**Gallus gallus CETN1 – Uncharacterized protein**

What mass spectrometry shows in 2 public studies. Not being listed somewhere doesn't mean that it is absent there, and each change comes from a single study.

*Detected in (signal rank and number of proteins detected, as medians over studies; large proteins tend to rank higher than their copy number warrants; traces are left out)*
* chondrogenic micromass culture — #3700 of 5900 (1 study)
* DT40 cells — #3900 of 6100 (1 study)

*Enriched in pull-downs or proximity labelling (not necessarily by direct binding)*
* anti-GFP pull-down of PCM1-GFP vs IgG control pull-down, in CEP152 knockout cells, in pull-downs of centriolar satellites from sucrose gradient fractions of chicken CEP152 knockout DT40 cells expressing PCM1-GFP: quantified only in anti-GFP PCM1 (n=3)